Title: Homo sapiens E3 ubiquitin-protein ligase HACE1 (HACE1)

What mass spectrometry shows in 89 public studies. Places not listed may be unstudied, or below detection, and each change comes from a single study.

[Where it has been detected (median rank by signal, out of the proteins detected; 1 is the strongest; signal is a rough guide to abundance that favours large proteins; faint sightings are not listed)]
blood	rank 1600 of 3400 (1 study)
placenta	rank 1500 of 2500 (1 study)
white matter	rank 2700 of 6900 (1 study)
iPSC-derived cardiac cells	rank 2900 of 6800 (1 study)
placental villi (Homo sapiens with Zika virus)	rank 2000 of 3200 (1 study)
placental villi	rank 2000 of 3200 (1 study)
substantia nigra	rank 2500 of 5000 (2 studies, 2100 to 2900)
brain	rank 2800 of 5500 (2 studies, 2400 to 3200)
prefrontal cortex	rank 3500 of 8500 (1 study)
brain organoids (Homo sapiens with Oropouche virus)	rank 2900 of 5200 (1 study)
iPSC-derived neuronal cells	rank 3700 of 7600 (1 study)
Merkel cell carcinoma xenograft tumor (Homo sapiens with Mus musculus)	rank 4400 of 11000 (1 study)
medulloblastoma	rank 4000 of 8200 (1 study)
medulloblastoma tumor	rank 4100 of 8300 (1 study)
temporal cortex	rank 3200 of 4800 (2 studies, 2900 to 3500)
SK-N-BE(2) cells	rank 4000 of 7600 (1 study)
sperm	rank 3300 of 5000 (3 studies, 2900 to 3600)
MD55A3 cells	rank 4000 of 7700 (1 study)
mesenchymal stem cells	rank 3800 of 6300 (1 study)
hippocampus	rank 3600 of 5300 (1 study)
retinal pigment epithelium	rank 4200 of 7100 (1 study)
CA1 region of hippocampus	rank 3600 of 5300 (1 study)
Jurkat cells	rank 4300 of 7500 (3 studies, 4100 to 4900)
synovial membrane	rank 4100 of 7000 (1 study)
BT-20 cells	rank 4600 of 8100 (1 study)
NCI-H660 cells	rank 5100 of 9500 (1 study)
KBM-7 cells	rank 4500 of 7500 (1 study)
A2780 cells	rank 4600 of 7600 (2 studies, 4400 to 4700)
articular chondrocytes	rank 4500 of 7200 (1 study)
lentoid bodies	rank 5000 of 8700 (1 study)
pancreatic islets	rank 4500 of 6900 (1 study)
SaOS-2 cells	rank 4600 of 7000 (1 study)
HEK293T cells	rank 5000 of 8300 (2 studies, 4900 to 5100)
GSC456 glioblastoma stem cells	rank 4700 of 7000 (1 study)
mesangial cells	rank 4600 of 6800 (1 study)
MAST109 cells	rank 5300 of 8700 (1 study)
cancer cell lines	rank 4900 of 7300 (1 study)
SH-SY5Y cells	rank 5500 of 9400 (4 studies, 4600 to 6200)
D283 Med cells	rank 5700 of 9600 (1 study)
placenta barrier model	rank 4900 of 7200 (1 study)
NB1 cells	rank 5300 of 8300 (2 studies, 4100 to 6600)
iPSC-derived dopaminergic neurons	rank 5500 of 8800 (1 study)
induced neurons	rank 5500 of 8700 (2 studies, 4900 to 6200)
embryoid bodies	rank 5700 of 9000 (1 study)
T-REx-293 cells	rank 5700 of 8900 (1 study)
Mast97 cells	rank 5700 of 8700 (1 study)
HEK293 cells	rank 6100 of 9000 (5 studies, 5000 to 6300)
1321N1 cells	rank 6600 of 11000 (1 study)
MDA-MB-231 cells	rank 6000 of 8600 (2 studies, 5200 to 6700)
KCNR cells	rank 6000 of 8700 (1 study)
iPSC-derived cardiomyocytes	rank 6800 of 11000 (1 study)
foreskin fibroblasts	rank 6200 of 9000 (1 study)
SK-MEL-28 cells	rank 6900 of 11000 (1 study)
HCT116 cells	rank 7300 of 11000 (1 study)
LS180 cells	rank 7300 of 11000 (1 study)
MDA-MB-468 cells	rank 7500 of 11000 (1 study)

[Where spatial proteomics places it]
cytosol	NCI-H2009 cells, HEK293 cells, SGBS preadipocytes, iNeurons
cytosol, including cytoskeleton	HCC827 cells, NCI-H322 cells

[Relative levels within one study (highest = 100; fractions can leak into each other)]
BT-20 cells 100, HCC1419 cells 94, CAL-51 cells 74, SUM149PT cells 65, down to MCF7 cells 51
ALL-SIL cells 100, DND-41 cells 82, TALL-104 cells 78, COG-LL-332h cells 70, down to MN-60 cells 23

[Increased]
22Rv1 prostate cancer cells vs benign RWPE-1 cells, both in MEM [human 22Rv1 prostate cancer cells vs human RWPE-1 benign prostate epithelial cells]: 3x (n=3)
cortical organoids (IDMA medium) vs undifferentiated iPSCs [10-week cortical organoids differentiated from human induced pluripotent stem cells vs human induced pluripotent stem cells (UCLiOO017-A-1 line)]: quantified only in IDMA organoid (n=3)
cortical organoids (BrainPhys medium) vs undifferentiated iPSCs [10-week cortical organoids differentiated from human induced pluripotent stem cells vs human induced pluripotent stem cells (UCLiOO017-A-1 line)]: quantified only in BrainPhys organoid (n=3)
WEHI-092 (10 µM, 6 h) vs DMSO [human DLD-1 colorectal cancer cells]: 2.6x (n=5)
WEHI-092 (6 h) vs DMSO [human DLD-1 colorectal adenocarcinoma cells]: 2.6x (n=5)
embryoid body differentiation vs undifferentiated stem cells [embryoid bodies differentiated from human H9 embryonic stem cells vs human H9 embryonic stem cells]: 1.5x (n=3)
embryoid body differentiation vs undifferentiated stem cells [embryoid bodies differentiated from human HS980 embryonic stem cells vs human HS980 embryonic stem cells]: 1.4x (n=3)
5 µM FRB44 vs untreated [patient-derived GNS166 glioma stem cells cultured as adherent neural stem cell cultures]: 2x (n=4)
gefitinib-resistant HCC827/GR vs parental HCC827 [human HCC827 lung adenocarcinoma cells]: 2.2x (n=3)
serum starvation (0.01% FBS, 1 day) vs complete medium [proliferative early-passage human IMR90 lung fibroblasts]: 1.6x (n=3)
day 2 vs day 0 of neuronal differentiation [H9 human embryonic stem cells differentiating into induced neurons by NGN2 induction]: 1.5x (n=2)
day 4 vs day 0 of neuronal differentiation [H9 human embryonic stem cells differentiating into induced neurons by NGN2 induction]: 1.8x (n=2)
day 6 vs day 0 of neuronal differentiation [H9 human embryonic stem cells differentiating into induced neurons by NGN2 induction]: 2x (n=2)
day 8 vs day 0 of neuronal differentiation [H9 human embryonic stem cells differentiating into induced neurons by NGN2 induction]: 2.3x (n=2); this study has 2 more such comparisons
day 7 of neuronal induction vs undifferentiated iPSCs [human iPSC-derived cells carrying doxycycline-inducible NGN2, cultured feeder-free]: 2.5x (n=3)
day 14 of neuronal induction vs undifferentiated iPSCs [human iPSC-derived cells carrying doxycycline-inducible NGN2, cultured feeder-free]: 2.3x (n=3)
day 7 of neuronal differentiation vs undifferentiated iPSCs [human KOLF2.1J iPSCs differentiated into neurons in culture]: 2x (n=5)
day 10 of neuronal differentiation vs undifferentiated iPSCs [human KOLF2.1J iPSCs differentiated into neurons in culture]: 2x (n=5)
day 14 of neuronal differentiation vs undifferentiated iPSCs [human KOLF2.1J iPSCs differentiated into neurons in culture]: 2.3x (n=5)
day 21 of neuronal differentiation vs undifferentiated iPSCs [human KOLF2.1J iPSCs differentiated into neurons in culture]: 1.9x (n=5)
large cell neuroendocrine carcinoma vs adenocarcinoma [early-stage non-small cell lung cancer tumours]: 1.5x (n=10)
CD44 siRNA knockdown vs control [human MDA-MB-468 breast cancer cells]: 1.5x (n=3)
day 8 vs day 0 of neuronal induction, 2D culture [human ReNcell neural stem cells differentiated into neurons]: 1.7x (n=2)
day 18 vs day 0 of neuronal induction, 3D culture [human ReNcell neural stem cells differentiated into neurons]: 1.4x (n=2)
temozolomide for 6 days vs untreated [human U251 glioblastoma cells under continuous temozolomide treatment]: quantified only in Day 6 (n=5)
temozolomide for 10 days vs untreated [human U251 glioblastoma cells under continuous temozolomide treatment]: quantified only in Day 10 (n=5)
reconditioning with whole blood vs decellularized [tissue-engineered human veins]: 1.4x (n=15)

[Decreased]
EBV infection (2 days) vs uninfected [primary B cells isolated from human peripheral blood and cultured]: 1.6x (n=3)
EBV infection (4 days) vs uninfected [primary B cells isolated from human peripheral blood and cultured]: 2.6x (n=3)
EBV infection (7 days) vs uninfected [primary B cells isolated from human peripheral blood and cultured]: 2.7x (n=3)
EBV infection (14 days) vs uninfected [primary B cells isolated from human peripheral blood and cultured]: 3.2x (n=3)
EBV infection (28 days) vs uninfected [primary B cells isolated from human peripheral blood and cultured]: 2.9x (n=3)
Alzheimer's disease (Braak 4-6) vs non-demented controls (Braak 0-3) [frontal cortex tissue homogenates from human donors]: 1.7x (n=30)
cerebral amyloid angiopathy vs non-demented controls (Braak 0-3) [frontal cortex tissue homogenates from human donors]: 2.3x (n=5)
HSV-1 infection 48 h vs 0 h [human gingival fibroblasts cultured in vitro]: 1.9x (n=3)
CB039 (24 h) vs DMSO [human HCT-116 colon cancer cells]: 1.6x (n=4)
palbociclib (7 days) vs DMSO [serum-free culture medium of human MDA-MB-231 breast cancer cells]: 1.5x (n=3)
48 h after enzymatic dissociation vs undissociated monolayer [human induced pluripotent stem cell-derived retinal pigment epithelium monolayers]: 1.3x (n=3)
TBXT-inhibiting DARPin D4 vs control DARPin E3_5, both with non-targeting sgRNA [human UM-Chor1 chordoma cells expressing Cas9]: 1.6x (n=3)
TBXT-inhibiting DARPin D4 vs control DARPin E3_5, both with IGFBP3 knockout [human UM-Chor1 chordoma cells expressing Cas9]: 1.6x (n=3)

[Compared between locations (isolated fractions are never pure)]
nucleus vs cytosol, resting cells [Homo sapiens CD4+ T cells]: 3.5x lower (n=3)
membrane/organelle fraction vs cytosol, resting cells [Homo sapiens CD4+ T cells]: 2.7x lower (n=3)

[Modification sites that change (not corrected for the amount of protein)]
S385 phosphorylation (Q8IYU2): Salmonella infection (30 min) vs uninfected [human HCT116 cells]: 2.3x higher (n=3)
S385 phosphorylation (Q8IYU2): M2a (M-CSF, then IL-4 and IL-13) vs M1 (GM-CSF, then LPS and IFN-γ) [primary human monocyte-derived macrophages differentiated in vitro from blood CD14+ monocytes]: 2.4x higher (n=4)
S385 phosphorylation (Q8IYU2): differentiated adipocytes (solvent) vs preadipocytes [differentiated human SGBS adipocytes at day 12 vs human SGBS preadipocytes]: quantified only in solvent (n=4)